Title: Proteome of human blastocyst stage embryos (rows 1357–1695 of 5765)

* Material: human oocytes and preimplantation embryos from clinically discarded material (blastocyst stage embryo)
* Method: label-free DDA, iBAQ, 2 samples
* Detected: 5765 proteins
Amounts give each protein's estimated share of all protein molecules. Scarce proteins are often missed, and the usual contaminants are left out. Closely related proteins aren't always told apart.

symbol	description	share (ppm)	detected_in
VPS26A	Vacuolar protein sorting-associated protein 26A	40	2/2
MAP7D2	MAP7 domain-containing protein 2	40	2/2
PARS2	Probable proline--tRNA ligase, mitochondrial	40	2/2
NHP2	H/ACA ribonucleoprotein complex subunit 2	40	2/2
CLPB	Mitochondrial disaggregase	40	2/2
AGTRAP	Type-1 angiotensin II receptor-associated protein	40	1/2
BET1	BET1 homolog	40	2/2
PPP5C	Serine/threonine-protein phosphatase 5	40	2/2
TBCC	Tubulin-specific chaperone C	40	2/2
SNRNP70	U1 small nuclear ribonucleoprotein 70 kDa	40	2/2
CUTA	Protein CutA	40	2/2
MEAK7	MTOR-associated protein MEAK7	40	2/2
OGFRL1	Opioid growth factor receptor-like protein 1	39	2/2
RTN4	Reticulon-4	39	2/2
CBX5	Chromobox protein homolog 5	39	2/2
NDUFA6	NADH dehydrogenase [ubiquinone] 1 alpha subcomplex subunit 6	39	2/2
PPAT	Amidophosphoribosyltransferase	39	2/2
SORD	Sorbitol dehydrogenase	39	1/2
RBBP9	Serine hydrolase RBBP9	39	2/2
UGGT1	UDP-glucose:glycoprotein glucosyltransferase 1	39	2/2
GSPT2	Eukaryotic peptide chain release factor GTP-binding subunit ERF3B	39	2/2
SPATA20	Spermatogenesis-associated protein 20	39	2/2
SOAT1	Sterol O-acyltransferase 1	39	2/2
UBE2V1	Ubiquitin-conjugating enzyme E2 variant 1	39	2/2
VWA5A	von Willebrand factor A domain-containing protein 5A	39	2/2
PDF	Peptide deformylase, mitochondrial	39	2/2
SGO2	Shugoshin 2	39	2/2
YTHDF3	YTH domain-containing family protein 3	39	2/2
RPL7L1	Ribosomal protein uL30-like	39	2/2
PUS7L	Pseudouridylate synthase PUS7L	39	2/2
STX5	Syntaxin-5	38	2/2
LRRC40	Leucine-rich repeat-containing protein 40	38	2/2
MRPS17	Small ribosomal subunit protein uS17m	38	2/2
EIF3L	Eukaryotic translation initiation factor 3 subunit L	38	2/2
ULK3	Serine/threonine-protein kinase ULK3	38	2/2
ACTN1	Alpha-actinin-1	38	2/2
GNB2	Guanine nucleotide-binding protein G(I)/G(S)/G(T) subunit beta-2	38	2/2
TYMS	Thymidylate synthase	38	2/2
CLIC1	Chloride intracellular channel protein 1	38	2/2
UBE2G1	Ubiquitin-conjugating enzyme E2 G1	38	2/2
DNMT3B	DNA (cytosine-5)-methyltransferase 3B	38	2/2
LARP7	La-related protein 7	38	2/2
ATP5ME	ATP synthase F(0) complex subunit e, mitochondrial	38	1/2
LRP6	Low-density lipoprotein receptor-related protein 6	38	2/2
RTF1	RNA polymerase-associated protein RTF1 homolog	38	1/2
SPARC	SPARC	37	2/2
AKAP12	A-kinase anchor protein 12	37	2/2
GABARAPL2	Gamma-aminobutyric acid receptor-associated protein-like 2	37	1/2
MDC1	Mediator of DNA damage checkpoint protein 1	37	2/2
CCDC47	PAT complex subunit CCDC47	37	2/2
PNO1	RNA-binding protein PNO1	37	2/2
MCM5	DNA replication licensing factor MCM5	37	2/2
DHX36	ATP-dependent DNA/RNA helicase DHX36	37	2/2
UBE2K	Ubiquitin-conjugating enzyme E2 K	37	2/2
TMX1	Thioredoxin-related transmembrane protein 1	37	2/2
MTAP	S-methyl-5'-thioadenosine phosphorylase	37	2/2
PSMD3	26S proteasome non-ATPase regulatory subunit 3	37	2/2
EPB41	Protein 4.1	37	2/2
MMUT	Methylmalonyl-CoA mutase, mitochondrial	37	2/2
DAP3	Small ribosomal subunit protein mS29	37	2/2
NCAPD2	Condensin complex subunit 1	37	2/2
PAK2	Serine/threonine-protein kinase PAK 2	37	2/2
NAE1	NEDD8-activating enzyme E1 regulatory subunit	37	2/2
NOL12	Nucleolar protein 12	37	2/2
CRKL	Crk-like protein	37	2/2
USP10	Ubiquitin carboxyl-terminal hydrolase 10	36	2/2
ACSL4	Long-chain-fatty-acid--CoA ligase 4	36	2/2
CDH1	Cadherin-1	36	2/2
SF3A2	Splicing factor 3A subunit 2	36	2/2
SYNJ2BP	Synaptojanin-2-binding protein	36	2/2
IDH2	Isocitrate dehydrogenase [NADP], mitochondrial	36	2/2
PRDX4	Peroxiredoxin-4	36	2/2
PLXDC2	Plexin domain-containing protein 2	36	1/2
TNFAIP8	Tumor necrosis factor alpha-induced protein 8	36	2/2
DCUN1D4	DCN1-like protein 4	36	2/2
FLVCR1	Choline/ethanolamine transporter FLVCR1	36	2/2
MLYCD	Malonyl-CoA decarboxylase, mitochondrial	35	2/2
FUCA1	Tissue alpha-L-fucosidase	35	2/2
TSEN34	tRNA-splicing endonuclease subunit Sen34	35	2/2
UBE2C	Ubiquitin-conjugating enzyme E2 C	35	1/2
CTSZ	Cathepsin Z	35	2/2
TPM1	Tropomyosin alpha-1 chain	35	2/2
SLC30A5	Proton-coupled zinc antiporter SLC30A5	35	2/2
CCDC88A	Girdin	35	2/2
RBM4	RNA-binding protein 4	35	2/2
RALBP1	RalA-binding protein 1	35	2/2
ATP6V1E1	V-type proton ATPase subunit E 1	35	2/2
SAFB2	Scaffold attachment factor B2	35	2/2
RBM26	RNA-binding protein 26	35	2/2
POLDIP3	Polymerase delta-interacting protein 3	35	2/2
ZNHIT2	Zinc finger HIT domain-containing protein 2	35	2/2
FUCA2	Plasma alpha-L-fucosidase	35	2/2
TOP2A	DNA topoisomerase 2-alpha	35	2/2
EMSY	BRCA2-interacting transcriptional repressor EMSY	35	2/2
EIF3E	Eukaryotic translation initiation factor 3 subunit E	35	2/2
GLDC	Glycine dehydrogenase (decarboxylating), mitochondrial	35	2/2
GET4	Golgi to ER traffic protein 4 homolog	34	2/2
AP3M1	AP-3 complex subunit mu-1	34	2/2
PSMD13	26S proteasome non-ATPase regulatory subunit 13	34	2/2
HYPK	Huntingtin-interacting protein K	34	2/2
ZNF598	E3 ubiquitin-protein ligase ZNF598	34	2/2
RAB9A	Ras-related protein Rab-9A	34	2/2
SRP54	Signal recognition particle subunit SRP54	34	2/2
SNX15	Sorting nexin-15	34	2/2
NDUFB9	NADH dehydrogenase [ubiquinone] 1 beta subcomplex subunit 9	34	2/2
TPP2	Tripeptidyl-peptidase 2	34	2/2
CCDC160	Coiled-coil domain-containing protein 160	34	2/2
SHOC2	Leucine-rich repeat protein SHOC-2	34	2/2
FNBP4	Formin-binding protein 4	34	2/2
EXOSC8	Exosome complex component RRP43	34	2/2
XPO5	Exportin-5	34	2/2
MRPL24	Large ribosomal subunit protein uL24m	34	2/2
THOC3	THO complex subunit 3	34	2/2
MIS18A	Protein Mis18-alpha	34	1/2
GET3	ATPase GET3	34	2/2
MCU	Calcium uniporter protein, mitochondrial	33	2/2
ADRM1	Proteasomal ubiquitin receptor ADRM1	33	2/2
TEDC2	Tubulin epsilon and delta complex protein 2	33	1/2
CTNNBL1	Beta-catenin-like protein 1	33	2/2
FAM13A	Protein FAM13A	33	1/2
CSTF1	Cleavage stimulation factor subunit 1	33	2/2
GCHFR	GTP cyclohydrolase 1 feedback regulatory protein	33	2/2
NECAP1	Adaptin ear-binding coat-associated protein 1	33	1/2
RAB4B	Ras-related protein Rab-4B	33	2/2
DDB1	DNA damage-binding protein 1	33	2/2
CARS1	Cysteine--tRNA ligase, cytoplasmic	33	2/2
GRPEL2	GrpE protein homolog 2, mitochondrial	33	2/2
TAF5	Transcription initiation factor TFIID subunit 5	33	2/2
HAUS7	HAUS augmin-like complex subunit 7	33	2/2
EPB41L3	Band 4.1-like protein 3	33	2/2
MAN2C1	Alpha-mannosidase 2C1	33	2/2
SACM1L	Phosphatidylinositol-3-phosphatase SAC1	33	2/2
CZIB	CXXC motif containing zinc binding protein	33	2/2
DSP	Desmoplakin	33	2/2
MRPS25	Small ribosomal subunit protein mS25	33	2/2
TAGLN3	Transgelin-3	33	2/2
FHIP2B	FHF complex subunit HOOK-interacting protein 2B	33	2/2
TIAL1	Nucleolysin TIAR	33	2/2
ZP2	Zona pellucida sperm-binding protein 2	33	2/2
HECTD4	Probable E3 ubiquitin-protein ligase HECTD4	33	2/2
HSD17B4	Peroxisomal multifunctional enzyme type 2	33	2/2
RGPD5	RANBP2-like and GRIP domain-containing protein 5/6	33	2/2
LCMT1	Leucine carboxyl methyltransferase 1	33	2/2
SMNDC1	Survival of motor neuron-related-splicing factor 30	33	2/2
LSM7	U6 snRNA-associated Sm-like protein LSm7	33	1/2
EIF3A	Eukaryotic translation initiation factor 3 subunit A	33	2/2
CLYBL	Citramalyl-CoA lyase, mitochondrial	33	2/2
TUFT1	Tuftelin	33	2/2
STX7	Syntaxin-7	33	2/2
NUCB1	Nucleobindin-1	32	2/2
STBD1	Starch-binding domain-containing protein 1	32	2/2
ISCU	Iron-sulfur cluster assembly enzyme ISCU	32	2/2
ACADS	Short-chain specific acyl-CoA dehydrogenase, mitochondrial	32	2/2
EHD1	EH domain-containing protein 1	32	2/2
SECISBP2L	Selenocysteine insertion sequence-binding protein 2-like	32	2/2
PARVB	Beta-parvin	32	2/2
EIF3J	Eukaryotic translation initiation factor 3 subunit J	32	2/2
NCLN	BOS complex subunit NCLN	32	2/2
MOB1B	MOB kinase activator 1B	32	2/2
ACSL3	Fatty acid CoA ligase Acsl3	32	2/2
PCNP	PEST proteolytic signal-containing nuclear protein	32	2/2
SF1	Splicing factor 1	32	2/2
GALM	Galactose mutarotase	32	2/2
ZNRD2	Protein ZNRD2	32	2/2
GNB1	Guanine nucleotide-binding protein G(I)/G(S)/G(T) subunit beta-1	32	2/2
MACROH2A2	Core histone macro-H2A.2	32	2/2
PPM1B	Protein phosphatase 1B	32	2/2
CA2	Carbonic anhydrase 2	32	2/2
ZYG11B	Protein zyg-11 homolog B	32	2/2
EEF1A2	Elongation factor 1-alpha 2	32	2/2
SREK1IP1	Protein SREK1IP1	32	2/2
DDX18	ATP-dependent RNA helicase DDX18	31	2/2
RIDA	2-iminobutanoate/2-iminopropanoate deaminase	31	2/2
RIF1	Telomere-associated protein RIF1	31	2/2
ATP2B1	Plasma membrane calcium-transporting ATPase 1	31	2/2
NR2C2AP	Nuclear receptor 2C2-associated protein	31	2/2
RRS1	Ribosome biogenesis regulatory protein homolog	31	2/2
FAM83B	Protein FAM83B	31	1/2
PMS1	PMS1 protein homolog 1	31	2/2
SLC25A11	Mitochondrial 2-oxoglutarate/malate carrier protein	31	2/2
TMEM205	Transmembrane protein 205	31	2/2
ZNF207	BUB3-interacting and GLEBS motif-containing protein ZNF207	31	2/2
EML4	Echinoderm microtubule-associated protein-like 4	31	2/2
UBA2	SUMO-activating enzyme subunit 2	31	2/2
CAPN2	Calpain-2 catalytic subunit	31	2/2
KIF5B	Kinesin-1 heavy chain	31	2/2
HDGF	Hepatoma-derived growth factor	31	2/2
MRPL1	Large ribosomal subunit protein uL1m	31	2/2
CTTN	Src substrate cortactin	31	2/2
LSM12	Protein LSM12	31	2/2
NELFCD	Negative elongation factor C/D	31	2/2
LAMB1	Laminin subunit beta-1	30	2/2
EXOSC3	Exosome complex component RRP40	30	2/2
GCLM	Glutamate--cysteine ligase regulatory subunit	30	2/2
EFS	Embryonal Fyn-associated substrate	30	2/2
PGM2	Phosphopentomutase	30	2/2
CPT2	Carnitine O-palmitoyltransferase 2, mitochondrial	30	2/2
INTS11	Integrator complex subunit 11	30	2/2
ERAP1	Endoplasmic reticulum aminopeptidase 1	30	2/2
SUPV3L1	ATP-dependent RNA helicase SUPV3L1, mitochondrial	30	2/2
UBE2F	NEDD8-conjugating enzyme UBE2F	30	2/2
MVD	Diphosphomevalonate decarboxylase	30	2/2
RFC3	Replication factor C subunit 3	30	2/2
PRKDC	DNA-dependent protein kinase catalytic subunit	30	2/2
PAK1IP1	p21-activated protein kinase-interacting protein 1	30	2/2
VPS33A	Vacuolar protein sorting-associated protein 33A	30	2/2
GPATCH3	G patch domain-containing protein 3	30	2/2
TIMM22	Mitochondrial import inner membrane translocase subunit Tim22	30	2/2
PDE6D	Retinal rod rhodopsin-sensitive cGMP 3',5'-cyclic phosphodiesterase subunit delta	30	2/2
CPSF6	Cleavage and polyadenylation specificity factor subunit 6	30	2/2
S100A14	Protein S100-A14	30	2/2
MVK	Mevalonate kinase	30	2/2
ANKRD50	Ankyrin repeat domain-containing protein 50	30	2/2
WDR77	Methylosome protein WDR77	30	2/2
MRPL43	Large ribosomal subunit protein mL43	30	2/2
DDX19A	ATP-dependent RNA helicase DDX19A	30	2/2
TSNAX	Translin-associated protein X	30	2/2
GMPS	GMP synthase [glutamine-hydrolyzing]	30	2/2
PEPD	Xaa-Pro dipeptidase	30	2/2
NFS1	Cysteine desulfurase	30	2/2
NUP133	Nuclear pore complex protein Nup133	29	2/2
RLIG1	RNA ligase 1	29	2/2
NRAS	GTPase NRas	29	1/2
USO1	General vesicular transport factor p115	29	2/2
PPP2R2A	Serine/threonine-protein phosphatase 2A 55 kDa regulatory subunit B alpha isoform	29	2/2
CAND2	Cullin-associated NEDD8-dissociated protein 2	29	2/2
WASHC3	WASH complex subunit 3	29	1/2
ASPSCR1	Tether containing UBX domain for GLUT4	29	2/2
PNPO	Pyridoxine-5'-phosphate oxidase	29	2/2
SNAP23	Synaptosomal-associated protein 23	29	2/2
ZNF331	Zinc finger protein 331	29	2/2
DRG1	Developmentally-regulated GTP-binding protein 1	29	2/2
BIN1	Myc box-dependent-interacting protein 1	29	2/2
RAB6A	Ras-related protein Rab-6A	29	2/2
UBE2G2	Ubiquitin-conjugating enzyme E2 G2	29	1/2
NOC2L	Nucleolar complex protein 2 homolog	29	2/2
AKR1B10	Aldo-keto reductase family 1 member B10	29	2/2
TFE3	Transcription factor E3	29	2/2
GPHN	Gephyrin	29	2/2
GLRX3	Glutaredoxin-3	29	2/2
ZBTB8OS	Protein archease	29	2/2
DKC1	H/ACA ribonucleoprotein complex subunit DKC1	29	2/2
DBN1	Drebrin	29	2/2
CRTC3	CREB-regulated transcription coactivator 3	29	2/2
GPALPP1	GPALPP motifs-containing protein 1	29	1/2
VPS29	Vacuolar protein sorting-associated protein 29	29	2/2
CUL3	Cullin-3	28	2/2
ADAM22	Disintegrin and metalloproteinase domain-containing protein 22	28	2/2
DECR1	2,4-dienoyl-CoA reductase [(3E)-enoyl-CoA-producing], mitochondrial	28	2/2
NOMO2/NOMO3/NOMO1	BOS complex subunit NOMO2	28	2/2
DDAH1	N(G),N(G)-dimethylarginine dimethylaminohydrolase 1	28	2/2
LHPP	Phospholysine phosphohistidine inorganic pyrophosphate phosphatase	28	2/2
PACSIN2	Protein kinase C and casein kinase substrate in neurons protein 2	28	2/2
RPL39P5/RPL39	Putative ribosomal protein eL39-like 5	28	1/2
GNS	N-acetylglucosamine-6-sulfatase	28	2/2
ACTR1B	Beta-centractin	28	2/2
NIFK	MKI67 FHA domain-interacting nucleolar phosphoprotein	28	2/2
DDX41	Probable ATP-dependent RNA helicase DDX41	28	2/2
ACO1	Cytoplasmic aconitate hydratase	28	2/2
TST	Thiosulfate sulfurtransferase	28	2/2
VRK2	Serine/threonine-protein kinase VRK2	28	2/2
UMPS	Uridine 5'-monophosphate synthase	28	2/2
DERA	Deoxyribose-phosphate aldolase	28	2/2
ANAPC13	Anaphase-promoting complex subunit 13	28	1/2
YARS2	Tyrosine--tRNA ligase, mitochondrial	28	2/2
CASP8	Caspase-8	28	2/2
CEP162	Centrosomal protein of 162 kDa	28	2/2
GOLGA3	Golgin subfamily A member 3	28	2/2
PFAS	Phosphoribosylformylglycinamidine synthase	28	2/2
SRI	Sorcin	28	2/2
ARPP19	cAMP-regulated phosphoprotein 19	28	2/2
CD59	CD59 glycoprotein	28	1/2
THUMPD1	THUMP domain-containing protein 1	28	2/2
TXNDC12	Thioredoxin domain-containing protein 12	28	2/2
BCAS3	BCAS3 microtubule associated cell migration factor	28	2/2
FLAD1	FAD synthase	28	2/2
VCL	Vinculin	28	2/2
SAP18	Histone deacetylase complex subunit SAP18	28	2/2
MGST2	Microsomal glutathione S-transferase 2	28	1/2
MYO6	Unconventional myosin-VI	28	2/2
IGSF21	Immunoglobulin superfamily member 21	28	2/2
ACSS3	Acyl-CoA synthetase short-chain family member 3, mitochondrial	28	2/2
COMMD6	COMM domain-containing protein 6	28	1/2
GTPBP10	GTP-binding protein 10	28	2/2
SEPTIN7	Septin-7	28	2/2
NECAP2	Adaptin ear-binding coat-associated protein 2	28	2/2
ST6GALNAC3	Alpha-N-acetylgalactosaminide alpha-2,6-sialyltransferase 3	28	1/2
CUL5	Cullin-5	28	2/2
CDC5L	Cell division cycle 5-like protein	27	2/2
NDUFS1	NADH-ubiquinone oxidoreductase 75 kDa subunit, mitochondrial	27	2/2
SLC25A29	Mitochondrial basic amino acids transporter	27	2/2
NIT1	Deaminated glutathione amidase	27	2/2
NDUFB10	NADH dehydrogenase [ubiquinone] 1 beta subcomplex subunit 10	27	2/2
PFKFB2	6-phosphofructo-2-kinase/fructose-2,6-bisphosphatase 2	27	2/2
DDX54	ATP-dependent RNA helicase DDX54	27	2/2
PNPT1	Polyribonucleotide nucleotidyltransferase 1, mitochondrial	27	2/2
MCAT	Malonyl-CoA-acyl carrier protein transacylase, mitochondrial	27	2/2
CHM	Rab proteins geranylgeranyltransferase component A 1	27	2/2
ARFGEF1	Brefeldin A-inhibited guanine nucleotide-exchange protein 1	27	2/2
IVD	Isovaleryl-CoA dehydrogenase, mitochondrial	27	2/2
POGLUT3	Protein O-glucosyltransferase 3	27	2/2
MTREX	Exosome RNA helicase MTR4	27	2/2
SETD3	Actin-histidine N-methyltransferase	27	2/2
UPF1	Regulator of nonsense transcripts 1	27	2/2
ZNF771	Zinc finger protein 771	27	2/2
EPCAM	Epithelial cell adhesion molecule	27	2/2
TULP4	Tubby-related protein 4	27	2/2
C1GALT1C1	C1GALT1-specific chaperone 1	27	2/2
MIDN	Midnolin	27	2/2
EIF5B	Eukaryotic translation initiation factor 5B	27	2/2
ARMC10	Armadillo repeat-containing protein 10	27	2/2
DHCR24	Delta(24)-sterol reductase	27	2/2
PRORP	Mitochondrial ribonuclease P catalytic subunit	27	2/2
MAP2K1	Dual specificity mitogen-activated protein kinase kinase 1	27	2/2
POLR1E	DNA-directed RNA polymerase I subunit RPA49	27	2/2
APRT	Adenine phosphoribosyltransferase	26	1/2
SHPK	Sedoheptulokinase	26	2/2
PLS1	Plastin-1	26	2/2
SSR4	Translocon-associated protein subunit delta	26	2/2
SNF8	Vacuolar-sorting protein SNF8	26	2/2
CRMP1	Dihydropyrimidinase-related protein 1	26	2/2
DPYSL4	Dihydropyrimidinase-related protein 4	26	1/2
GSTZ1	Maleylacetoacetate isomerase	26	2/2
COMMD3	COMM domain-containing protein 3	26	2/2
PXDN	Peroxidasin homolog	26	2/2
MPHOSPH10	U3 small nucleolar ribonucleoprotein protein MPP10	26	2/2
LYPLA2	Acyl-protein thioesterase 2	26	2/2
CRABP1	Cellular retinoic acid-binding protein 1	26	2/2
POLR1C	DNA-directed RNA polymerases I and III subunit RPAC1	26	2/2
TAGLN	Transgelin	26	2/2
CKAP5	Cytoskeleton-associated protein 5	26	2/2
HAUS3	HAUS augmin-like complex subunit 3	26	2/2
C11orf68	UPF0696 protein C11orf68	26	2/2
ANKRD44	Serine/threonine-protein phosphatase 6 regulatory ankyrin repeat subunit B	26	2/2
MTMR3	Phosphatidylinositol-3,5-bisphosphate 3-phosphatase MTMR3	26	2/2
DDX42	ATP-dependent RNA helicase DDX42	26	2/2
LSM14B	Protein LSM14 homolog B	26	2/2
TPR	Nucleoprotein TPR	26	2/2
TMOD3	Tropomodulin-3	26	2/2